RAB8B – Ras-related protein Rab-8B in Bos taurus

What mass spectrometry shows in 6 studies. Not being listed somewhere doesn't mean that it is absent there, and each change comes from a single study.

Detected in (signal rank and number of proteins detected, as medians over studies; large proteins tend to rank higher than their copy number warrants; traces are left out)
• milk somatic cells | rank 830 of 1500 (1 study)
• sperm | rank 1300 of 2500 (1 study)
• kidney | rank 2500 of 5200 (1 study)
• anterior pituitary | rank 2500 of 3800 (1 study)
• testis | rank 2900 of 4400 (1 study)

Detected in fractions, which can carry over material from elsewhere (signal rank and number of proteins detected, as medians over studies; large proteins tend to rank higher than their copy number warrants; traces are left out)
• rod outer segments, membranes | rank 580 of 2900 (1 study)